== Bos taurus EIF3C (Eukaryotic translation initiation factor 3 subunit C) ==

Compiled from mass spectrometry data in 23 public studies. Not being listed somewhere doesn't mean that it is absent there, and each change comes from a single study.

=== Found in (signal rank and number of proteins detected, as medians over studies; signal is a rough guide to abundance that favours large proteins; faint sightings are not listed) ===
- MDBK cells — #130 of 3100 (1 study)
- MDBK cells (Bos taurus with Caprine alphaherpesvirus 1) — #130 of 3100 (1 study)
- rumen epithelium — #460 of 3000 (1 study)
- blastocyst — #430 of 2200 (2 studies, 400 to 460)
- peripheral blood lymphocytes — #420 of 1900 (1 study)
- corpus luteum — #490 of 1700 (1 study)
- kidney — #910 of 5200 (1 study)
- granulosa cells — #860 of 4100 (1 study)
- submandibular gland — #790 of 3100 (1 study)
- myoblasts — #980 of 4800 (1 study)
- anterior pituitary — #960 of 3800 (1 study)
- arcuate nucleus — #1100 of 4300 (1 study)
- cumulus cells — #860 of 2100 (1 study)
- endometrial epithelial cells — #760 of 1700 (1 study)
- testis — #1200 of 4400 (1 study)
- 8-12 cell embryo — #750 of 1600 (1 study)
- 4-6 cell embryo — #880 of 1600 (1 study)
- milk somatic cells — #940 of 1500 (1 study)
- soft palate epithelial cells (Bos taurus with Foot-and-mouth disease virus) — #1300 of 2400 (1 study)
- sperm — #1200 of 2000 (2 studies, 690 to 1700)

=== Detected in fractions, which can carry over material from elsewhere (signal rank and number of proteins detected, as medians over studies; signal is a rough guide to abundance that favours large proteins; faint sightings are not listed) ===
- rod outer segments, membranes — #160 of 2900 (1 study)
- fetal bovine serum, small extracellular vesicles — #160 of 800 (1 study)

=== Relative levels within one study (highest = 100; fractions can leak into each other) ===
- blastocyst 100, 8-12 cell embryo 34, 4-6 cell embryo 30

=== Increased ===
- blastocyst vs 8-12 cell stage [pools of 4 in vivo-developed embryos from Holstein donor cows]: 6.3-fold (n=4)

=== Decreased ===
- estrous cycle day 8-12 vs day 5-7 [corpus luteum of German Fleckvieh dairy cows]: 3-fold (n=8)
- pregnancy month >7 vs month 1-2 [corpus luteum of German Fleckvieh dairy cows]: 2.4-fold (n=8)
- heat inactivation after EV depletion vs no heat inactivation [small extracellular vesicles isolated by ultracentrifugation from foetal bovine serum]: 4.7-fold (n=3)
- conventional differentiation medium vs undifferentiated myoblasts in myoblast medium [primary bovine myoblast lines derived from skeletal muscle and expanded in culture]: 1.7-fold (n=2)

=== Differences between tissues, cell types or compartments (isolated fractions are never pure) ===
- outer cortex region 2 vs inner cortex [insoluble fraction of lens cortex fiber cells from bovine lenses]: 2.1-fold higher (n=4)